Title: Rmet_0137 – Copper chaperone PCu(A)C, Cupriavidus metallidurans

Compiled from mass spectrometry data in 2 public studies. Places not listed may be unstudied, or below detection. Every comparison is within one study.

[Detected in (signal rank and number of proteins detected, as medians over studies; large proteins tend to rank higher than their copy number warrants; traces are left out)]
* cultured cells: #290 of 1900 (2 studies, 100 to 470)

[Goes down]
* copper (24 h) vs untreated, in Cupriavidus metallidurans CH34 cells in mineral water: 2.8-fold (n=3)
* copper ions (2 days) vs untreated, in Cupriavidus metallidurans CH34 cells in mineral water: 3.5-fold (n=3)
* copper ions (3 days) vs untreated, in Cupriavidus metallidurans CH34 cells in mineral water: 14-fold (n=3)
* copper ions (4 days) vs untreated, in Cupriavidus metallidurans CH34 cells in mineral water: 10-fold (n=3)